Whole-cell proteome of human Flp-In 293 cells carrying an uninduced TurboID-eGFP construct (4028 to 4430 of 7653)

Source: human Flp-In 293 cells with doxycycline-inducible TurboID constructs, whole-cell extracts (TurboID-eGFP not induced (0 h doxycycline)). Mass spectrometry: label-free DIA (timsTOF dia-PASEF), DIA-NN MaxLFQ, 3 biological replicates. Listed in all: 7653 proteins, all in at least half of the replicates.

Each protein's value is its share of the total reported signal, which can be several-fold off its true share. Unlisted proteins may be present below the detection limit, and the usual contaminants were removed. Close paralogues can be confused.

4028. COX16 [Q9P0S2]; 33 ppm
4029. HERC4 [Q5GLZ8]; 33 ppm
4030. DNAJB12 [Q9NXW2]; 33 ppm
4031. MORF4L2 [Q15014]; 33 ppm
4032. CANT1 [Q8WVQ1]; 33 ppm
4033. NCAM1 [P13591]; 33 ppm
4034. PPP2R5E [Q16537]; 33 ppm
4035. EHMT1 [Q9H9B1]; 33 ppm
4036. GALNT3 [Q14435]; 33 ppm
4037. HSD17B7 [P56937]; 33 ppm
4038. NPTN [Q9Y639]; 33 ppm
4039. ANKZF1 [Q9H8Y5]; 33 ppm
4040. STAM2 [O75886]; 33 ppm
4041. CGN [Q9P2M7]; 33 ppm
4042. DNA2 [P51530]; 33 ppm
4043. NDUFA7 [O95182]; 32 ppm
4044. STX8 [Q9UNK0]; 32 ppm
4045. MLEC [Q14165]; 32 ppm
4046. SEPTIN6 [Q14141]; 32 ppm
4047. RNF149 [Q8NC42]; 32 ppm
4048. ACBD6 [Q9BR61]; 32 ppm
4049. PLA2G4A [P47712]; 32 ppm
4050. CHMP6 [Q96FZ7]; 32 ppm
4051. RALGPS2 [Q86X27]; 32 ppm
4052. LAGE3 [Q14657]; 32 ppm
4053. TOM1L1 [O75674]; 32 ppm
4054. FAM120C [Q9NX05]; 32 ppm
4055. PRMT6 [Q96LA8]; 32 ppm
4056. CDC42BPA [Q5VT25]; 32 ppm
4057. PPP1R14B [Q96C90]; 32 ppm
4058. WRN [Q14191]; 32 ppm
4059. CCNB2 [O95067]; 32 ppm
4060. ALG5 [Q9Y673]; 32 ppm
4061. ZFPL1 [O95159]; 32 ppm
4062. MGMT [P16455]; 32 ppm
4063. HSPA13 [P48723]; 32 ppm
4064. R3HCC1 [Q9Y3T6]; 32 ppm
4065. MORC3 [Q14149]; 32 ppm
4066. RPS19BP1 [Q86WX3]; 32 ppm
4067. ATP6V0A2 [Q9Y487]; 32 ppm
4068. KEAP1 [Q14145]; 32 ppm
4069. MRM3 [Q9HC36]; 32 ppm
4070. PALS1 [Q8N3R9]; 32 ppm
4071. CSNK1D [P48730]; 32 ppm
4072. MSI1 [O43347]; 32 ppm
4073. NHERF2 [Q15599]; 32 ppm
4074. RFXAP [O00287]; 32 ppm
4075. EMC4 [Q5J8M3]; 32 ppm
4076. GEMIN2 [O14893]; 32 ppm
4077. FAM32A [Q9Y421]; 32 ppm
4078. SIPA1L3 [O60292]; 32 ppm
4079. CENPK [Q9BS16]; 32 ppm
4080. MED21 [Q13503]; 32 ppm
4081. INTS12 [Q96CB8]; 32 ppm
4082. C19orf53 [Q9UNZ5]; 32 ppm
4083. LMCD1 [Q9NZU5]; 32 ppm
4084. CDK7 [P50613]; 32 ppm
4085. CASP2 [P42575]; 32 ppm
4086. CDK12 [Q9NYV4]; 32 ppm
4087. TNKS [O95271]; 32 ppm
4088. DDRGK1 [Q96HY6]; 32 ppm
4089. CAND2 [O75155]; 32 ppm
4090. VPS35L [Q7Z3J2]; 32 ppm
4091. VMA21 [Q3ZAQ7]; 32 ppm
4092. MTMR14 [Q8NCE2]; 32 ppm
4093. MRPL15 [Q9P015]; 32 ppm
4094. TRIM65 [Q6PJ69]; 32 ppm
4095. RPS6KA1 [Q15418]; 32 ppm
4096. BRI3BP [Q8WY22]; 32 ppm
4097. SCRIB [Q14160]; 32 ppm
4098. PON2 [Q15165]; 32 ppm
4099. TFAP4 [Q01664]; 32 ppm
4100. WDR55 [Q9H6Y2]; 32 ppm
4101. MYO9A [B2RTY4]; 32 ppm
4102. MTMR10 [Q9NXD2]; 32 ppm
4103. PPP2R5A [Q15172]; 32 ppm
4104. PHF8 [Q9UPP1]; 31 ppm
4105. NT5C [Q8TCD5]; 31 ppm
4106. PAPOLG [Q9BWT3]; 31 ppm
4107. RSRC1 [Q96IZ7]; 31 ppm
4108. PPCS [Q9HAB8]; 31 ppm
4109. TPRG1L [Q5T0D9]; 31 ppm
4110. BTBD1 [Q9H0C5]; 31 ppm
4111. VGLL4 [Q14135]; 31 ppm
4112. LONP2 [Q86WA8]; 31 ppm
4113. PYCR1 [P32322]; 31 ppm
4114. FNBP1 [Q96RU3]; 31 ppm
4115. GTF3C2 [Q8WUA4]; 31 ppm
4116. PANK1 [Q8TE04]; 31 ppm
4117. PRMT7 [Q9NVM4]; 31 ppm
4118. KIAA1143 [Q96AT1]; 31 ppm
4119. DDX49 [Q9Y6V7]; 31 ppm
4120. DENND4C [Q5VZ89]; 31 ppm
4121. RFLNB [Q8N5W9]; 31 ppm
4122. PTK7 [Q13308]; 31 ppm
4123. TRIM11 [Q96F44]; 31 ppm
4124. PPHLN1 [Q8NEY8]; 31 ppm
4125. ERCC1 [P07992]; 31 ppm
4126. RPP38 [P78345]; 31 ppm
4127. VAMP2 [P63027]; 31 ppm
4128. POMK [Q9H5K3]; 31 ppm
4129. CARS2 [Q9HA77]; 31 ppm
4130. ARAP1 [Q96P48]; 31 ppm
4131. TANGO6 [Q9C0B7]; 31 ppm
4132. SYP [P08247]; 31 ppm
4133. FKBP11 [Q9NYL4]; 31 ppm
4134. USP33 [Q8TEY7]; 31 ppm
4135. SFXN4 [Q6P4A7]; 31 ppm
4136. MTX3 [Q5HYI7]; 31 ppm
4137. NRF1 [Q16656]; 31 ppm
4138. PPIP5K2 [O43314]; 31 ppm
4139. GOLGA1 [Q92805]; 31 ppm
4140. THADA [Q6YHU6]; 31 ppm
4141. NRDE2 [Q9H7Z3]; 31 ppm
4142. RALGAPB [Q86X10]; 31 ppm
4143. PXK [Q7Z7A4]; 31 ppm
4144. PCMTD2 [Q9NV79]; 31 ppm
4145. LPP [Q93052]; 31 ppm
4146. MTG1 [Q9BT17]; 31 ppm
4147. LRRC20 [Q8TCA0]; 31 ppm
4148. NCR3LG1 [Q68D85]; 31 ppm
4149. GCC1 [Q96CN9]; 31 ppm
4150. NKTR [P30414]; 31 ppm
4151. CD9 [P21926]; 31 ppm
4152. MRPS34 [P82930]; 31 ppm
4153. TENT4B [Q8NDF8]; 31 ppm
4154. ITPR3 [Q14573]; 31 ppm
4155. UCK1 [Q9HA47]; 31 ppm
4156. PRKCD [Q05655]; 31 ppm
4157. MB21D2 [Q8IYB1]; 31 ppm
4158. MRPS12 [O15235]; 31 ppm
4159. MMP15 [P51511]; 31 ppm
4160. TTC9C [Q8N5M4]; 31 ppm
4161. COPRS [Q9NQ92]; 31 ppm
4162. COQ8B [Q96D53]; 31 ppm
4163. CHURC1 [Q8WUH1]; 31 ppm
4164. PARP2 [Q9UGN5]; 31 ppm
4165. RPIA [P49247]; 31 ppm
4166. RABEPK [Q7Z6M1]; 31 ppm
4167. MAIP1 [Q8WWC4]; 31 ppm
4168. DNAAF2 [Q9NVR5]; 31 ppm
4169. DNAJC19 [Q96DA6]; 31 ppm
4170. CCDC88A [Q3V6T2]; 31 ppm
4171. RAB12 [Q6IQ22]; 31 ppm
4172. DESI2 [Q9BSY9]; 31 ppm
4173. IFNGR1 [P15260]; 31 ppm
4174. IFT22 [Q9H7X7]; 31 ppm
4175. FPGS [Q05932]; 31 ppm
4176. TADA1 [Q96BN2]; 31 ppm
4177. TAOK1 [Q7L7X3]; 31 ppm
4178. ABLIM1 [O14639]; 31 ppm
4179. SLC1A3 [P43003]; 30 ppm
4180. NUDT3 [O95989]; 30 ppm
4181. CEPT1 [Q9Y6K0]; 30 ppm
4182. EPCAM [P16422]; 30 ppm
4183. MCM10 [Q7L590]; 30 ppm
4184. RELCH [Q9P260]; 30 ppm
4185. ATAD2B [Q9ULI0]; 30 ppm
4186. SETD1A [O15047]; 30 ppm
4187. MYO5A [Q9Y4I1]; 30 ppm
4188. CHCHD1 [Q96BP2]; 30 ppm
4189. RRP36 [Q96EU6]; 30 ppm
4190. CCDC8 [Q9H0W5]; 30 ppm
4191. SCO2 [O43819]; 30 ppm
4192. BIN3 [Q9NQY0]; 30 ppm
4193. PDCL [Q13371]; 30 ppm
4194. ARID2 [Q68CP9]; 30 ppm
4195. DNAJC13 [O75165]; 30 ppm
4196. THTPA [Q9BU02]; 30 ppm
4197. COMMD6 [Q7Z4G1]; 30 ppm
4198. TRIM32 [Q13049]; 30 ppm
4199. TRIM4 [Q9C037]; 30 ppm
4200. MRPS24 [Q96EL2]; 30 ppm
4201. GBE1 [Q04446]; 30 ppm
4202. RAP1B [P61224]; 30 ppm
4203. STARD7 [Q9NQZ5]; 30 ppm
4204. NUDT16 [Q96DE0]; 30 ppm
4205. PPP1R13L [Q8WUF5]; 30 ppm
4206. SH3GL3 [Q99963]; 30 ppm
4207. CHEK1 [O14757]; 30 ppm
4208. CREB1 [P16220]; 30 ppm
4209. SURF2 [Q15527]; 30 ppm
4210. POGLUT1 [Q8NBL1]; 30 ppm
4211. NUSAP1 [Q9BXS6]; 30 ppm
4212. EML3 [Q32P44]; 30 ppm
4213. NSD2 [O96028]; 30 ppm
4214. SLC7A2 [P52569]; 30 ppm
4215. TMEM70 [Q9BUB7]; 30 ppm
4216. PUS7L [Q9H0K6]; 30 ppm
4217. ZBTB7A [O95365]; 30 ppm
4218. POU2F1 [P14859]; 30 ppm
4219. C2CD5 [Q86YS7]; 30 ppm
4220. MAPK8 [P45983]; 30 ppm
4221. SRBD1 [Q8N5C6]; 30 ppm
4222. RALGAPA1 [Q6GYQ0]; 30 ppm
4223. METTL16 [Q86W50]; 30 ppm
4224. PPP1R2 [P41236]; 30 ppm
4225. EIF4ENIF1 [Q9NRA8]; 30 ppm
4226. C19orf25 [Q9UFG5]; 30 ppm
4227. CACUL1 [Q86Y37]; 30 ppm
4228. ECSIT [Q9BQ95]; 30 ppm
4229. PDLIM3 [Q53GG5]; 30 ppm
4230. NFU1 [Q9UMS0]; 30 ppm
4231. HIRA [P54198]; 30 ppm
4232. CCDC85C [A6NKD9]; 30 ppm
4233. ISG20L2 [Q9H9L3]; 30 ppm
4234. DVL3 [Q92997]; 30 ppm
4235. OFD1 [O75665]; 30 ppm
4236. TAF4 [O00268]; 30 ppm
4237. PTGR3 [Q8N4Q0]; 30 ppm
4238. RAPH1 [Q70E73]; 30 ppm
4239. NKAPD1 [Q6ZUT1]; 30 ppm
4240. VHL [P40337]; 30 ppm
4241. PCF11 [O94913]; 30 ppm
4242. GLCE [O94923]; 30 ppm
4243. PARP14 [Q460N5]; 30 ppm
4244. TAF12 [Q16514]; 30 ppm
4245. BORCS8 [Q96FH0]; 30 ppm
4246. KCTD9 [Q7L273]; 30 ppm
4247. CNPY3 [Q9BT09]; 30 ppm
4248. TTC19 [Q6DKK2]; 30 ppm
4249. DCAKD [Q8WVC6]; 30 ppm
4250. B3GLCT [Q6Y288]; 30 ppm
4251. GPC4 [O75487]; 30 ppm
4252. FTL [P02792]; 30 ppm
4253. REPS1 [Q96D71]; 30 ppm
4254. DCP2 [Q8IU60]; 30 ppm
4255. PTGR2 [Q8N8N7]; 30 ppm
4256. CEP97 [Q8IW35]; 30 ppm
4257. FNBP1L [Q5T0N5]; 30 ppm
4258. PLXNB2 [O15031]; 30 ppm
4259. SMAD3 [P84022]; 30 ppm
4260. TOPBP1 [Q92547]; 30 ppm
4261. NDC1 [Q9BTX1]; 30 ppm
4262. SAMD1 [Q6SPF0]; 30 ppm
4263. SLC39A14 [Q15043]; 30 ppm
4264. USF1 [P22415]; 30 ppm
4265. SOAT1 [P35610]; 30 ppm
4266. SLC19A1 [P41440]; 30 ppm
4267. SLAIN1 [Q8ND83]; 30 ppm
4268. PRKD2 [Q9BZL6]; 30 ppm
4269. NCOR2 [Q9Y618]; 30 ppm
4270. TOR1AIP1 [Q5JTV8]; 29 ppm
4271. STX5 [Q13190]; 29 ppm
4272. SH2D4A [Q9H788]; 29 ppm
4273. DMAP1 [Q9NPF5]; 29 ppm
4274. WDR13 [Q9H1Z4]; 29 ppm
4275. SNTB1 [Q13884]; 29 ppm
4276. INPPL1 [O15357]; 29 ppm
4277. PPP3CB [P16298]; 29 ppm
4278. PPP1R9B [Q96SB3]; 29 ppm
4279. ARFGAP3 [Q9NP61]; 29 ppm
4280. TRIP11 [Q15643]; 29 ppm
4281. FNBP4 [Q8N3X1]; 29 ppm
4282. ZDHHC13 [Q8IUH4]; 29 ppm
4283. BOD1L1 [Q8NFC6]; 29 ppm
4284. DDX59 [Q5T1V6]; 29 ppm
4285. BET1 [O15155]; 29 ppm
4286. MAP2K6 [P52564]; 29 ppm
4287. IFRD2 [Q12894]; 29 ppm
4288. ARHGAP21 [Q5T5U3]; 29 ppm
4289. CTDSPL2 [Q05D32]; 29 ppm
4290. HIKESHI [Q53FT3]; 29 ppm
4291. ESYT2 [A0FGR8]; 29 ppm
4292. PTPN2 [P17706]; 29 ppm
4293. ARIH2 [O95376]; 29 ppm
4294. COG3 [Q96JB2]; 29 ppm
4295. DLG5 [Q8TDM6]; 29 ppm
4296. SKA2 [Q8WVK7]; 29 ppm
4297. MAP4K4 [O95819]; 29 ppm
4298. TOR1B [O14657]; 29 ppm
4299. NF1 [P21359]; 29 ppm
4300. ACTR8 [Q9H981]; 29 ppm
4301. SERF2 [P84101]; 29 ppm
4302. UNC119 [Q13432]; 29 ppm
4303. GOLIM4 [O00461]; 29 ppm
4304. DPYSL4 [O14531]; 29 ppm
4305. MED12 [Q93074]; 29 ppm
4306. PDK3 [Q15120]; 29 ppm
4307. CHD1L [Q86WJ1]; 29 ppm
4308. HEATR6 [Q6AI08]; 29 ppm
4309. UGGT2 [Q9NYU1]; 29 ppm
4310. CLN5 [O75503]; 29 ppm
4311. PAXIP1 [Q6ZW49]; 29 ppm
4312. LNPK [Q9C0E8]; 29 ppm
4313. KMT2D [O14686]; 29 ppm
4314. MYO18A [Q92614]; 29 ppm
4315. MYO19 [Q96H55]; 29 ppm
4316. APPL2 [Q8NEU8]; 29 ppm
4317. THAP12 [O43422]; 29 ppm
4318. FPGT [O14772]; 29 ppm
4319. ACAD11 [Q709F0]; 29 ppm
4320. PLA2G15 [Q8NCC3]; 29 ppm
4321. GALNT7 [Q86SF2]; 29 ppm
4322. POLR3H [Q9Y535]; 29 ppm
4323. LACTB [P83111]; 29 ppm
4324. BRIP1 [Q9BX63]; 29 ppm
4325. RAF1 [P04049]; 29 ppm
4326. RUFY3 [Q7L099]; 29 ppm
4327. HSCB [Q8IWL3]; 29 ppm
4328. WDR46 [O15213]; 29 ppm
4329. ITGA5 [P08648]; 29 ppm
4330. HPF1 [Q9NWY4]; 29 ppm
4331. RSBN1L [Q6PCB5]; 29 ppm
4332. VAC14 [Q08AM6]; 29 ppm
4333. SATB2 [Q9UPW6]; 29 ppm
4334. DPH7 [Q9BTV6]; 29 ppm
4335. WWP2 [O00308]; 29 ppm
4336. BCAR1 [P56945]; 29 ppm
4337. FKBP14 [Q9NWM8]; 29 ppm
4338. BAG1 [Q99933]; 29 ppm
4339. B4GAT1 [O43505]; 29 ppm
4340. SEC63 [Q9UGP8]; 29 ppm
4341. TPP1 [O14773]; 29 ppm
4342. BCAT2 [O15382]; 29 ppm
4343. CWC25 [Q9NXE8]; 29 ppm
4344. SIPA1 [Q96FS4]; 29 ppm
4345. PCDH7 [O60245]; 29 ppm
4346. LGALSL [Q3ZCW2]; 28 ppm
4347. TMOD2 [Q9NZR1]; 28 ppm
4348. DCDC2 [Q9UHG0]; 28 ppm
4349. FBXL18 [Q96ME1]; 28 ppm
4350. GPATCH11 [Q8N954]; 28 ppm
4351. TFB2M [Q9H5Q4]; 28 ppm
4352. TPGS1 [Q6ZTW0]; 28 ppm
4353. GTF2H4 [Q92759]; 28 ppm
4354. MRPL34 [Q9BQ48]; 28 ppm
4355. CYC1 [P08574]; 28 ppm
4356. VPS28 [Q9UK41]; 28 ppm
4357. SYNRG [Q9UMZ2]; 28 ppm
4358. CNPY4 [Q8N129]; 28 ppm
4359. MYO9B [Q13459]; 28 ppm
4360. EDEM3 [Q9BZQ6]; 28 ppm
4361. FYN [P06241]; 28 ppm
4362. NSMCE2 [Q96MF7]; 28 ppm
4363. CXADR [P78310]; 28 ppm
4364. BIRC2 [Q13490]; 28 ppm
4365. NCOA6 [Q14686]; 28 ppm
4366. SLC39A10 [Q9ULF5]; 28 ppm
4367. SPCS2 [Q15005]; 28 ppm
4368. SAP130 [Q9H0E3]; 28 ppm
4369. TAF3 [Q5VWG9]; 28 ppm
4370. TMT1A [Q9H8H3]; 28 ppm
4371. FCF1 [Q9Y324]; 28 ppm
4372. TRIP4 [Q15650]; 28 ppm
4373. ZFAND1 [Q8TCF1]; 28 ppm
4374. NRCAM [Q92823]; 28 ppm
4375. FIBP [O43427]; 28 ppm
4376. ATG2A [Q2TAZ0]; 28 ppm
4377. SYNJ2BP [P57105]; 28 ppm
4378. MOGS [Q13724]; 28 ppm
4379. TNKS1BP1 [Q9C0C2]; 28 ppm
4380. OSBPL3 [Q9H4L5]; 28 ppm
4381. GGH [Q92820]; 28 ppm
4382. PAK1 [Q13153]; 28 ppm
4383. EML1 [O00423]; 28 ppm
4384. DMD [P11532]; 28 ppm
4385. TMEM165 [Q9HC07]; 28 ppm
4386. PARVA [Q9NVD7]; 28 ppm
4387. RAD51AP1 [Q96B01]; 28 ppm
4388. NOP9 [Q86U38]; 28 ppm
4389. N4BP1 [O75113]; 28 ppm
4390. MARK2 [Q7KZI7]; 28 ppm
4391. SPATS2L [Q9NUQ6]; 28 ppm
4392. RNF25 [Q96BH1]; 28 ppm
4393. MPP7 [Q5T2T1]; 28 ppm
4394. RRM2B [Q7LG56]; 28 ppm
4395. CTU2 [Q2VPK5]; 28 ppm
4396. ABI2 [Q9NYB9]; 28 ppm
4397. HYCC1 [Q9BYI3]; 28 ppm
4398. LENG8 [Q96PV6]; 28 ppm
4399. EEFSEC [P57772]; 28 ppm
4400. DTNA [Q9Y4J8]; 28 ppm
4401. TRAPPC6B [Q86SZ2]; 28 ppm
4402. AHCYL2 [Q96HN2]; 28 ppm
4403. HERC1 [Q15751]; 28 ppm
4404. WDR17 [Q8IZU2]; 28 ppm
4405. TDRP [Q86YL5]; 28 ppm
4406. SLC25A13 [Q9UJS0]; 28 ppm
4407. RNF220 [Q5VTB9]; 28 ppm
4408. ZNHIT3 [Q15649]; 28 ppm
4409. METTL2A [Q96IZ6]; 28 ppm
4410. VPS26B [Q4G0F5]; 28 ppm
4411. ITSN1 [Q15811]; 28 ppm
4412. BRPF3 [Q9ULD4]; 28 ppm
4413. ACAD9 [Q9H845]; 28 ppm
4414. BCR [P11274]; 28 ppm
4415. EPM2AIP1 [Q7L775]; 28 ppm
4416. INTS2 [Q9H0H0]; 28 ppm
4417. USP13 [Q92995]; 28 ppm
4418. SCLY [Q96I15]; 28 ppm
4419. SURF1 [Q15526]; 28 ppm
4420. FAM234B [A2RU67]; 28 ppm
4421. TXNL4B [Q9NX01]; 28 ppm
4422. NIBAN1 [Q9BZQ8]; 28 ppm
4423. MGAT2 [Q10469]; 28 ppm
4424. USP34 [Q70CQ2]; 28 ppm
4425. SNIP1 [Q8TAD8]; 28 ppm
4426. GSE1 [Q14687]; 28 ppm
4427. LRIG1 [Q96JA1]; 28 ppm
4428. GALE [Q14376]; 28 ppm
4429. TARS3 [A2RTX5]; 28 ppm
4430. WIPF2 [Q8TF74]; 28 ppm